ACTR8 – Actin-related protein 8, Chlorocebus sabaeus

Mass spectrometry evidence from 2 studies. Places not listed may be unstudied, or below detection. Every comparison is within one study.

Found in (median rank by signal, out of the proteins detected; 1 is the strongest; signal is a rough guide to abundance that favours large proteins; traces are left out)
- Vero E6 cells — rank 3100 of 6100 (1 study)
- Vero E6 cells (Chlorocebus sabaeus with Severe acute respiratory syndrome coronavirus 2) — rank 3400 of 6100 (1 study)
- COS-7 cells — rank 5000 of 7900 (1 study)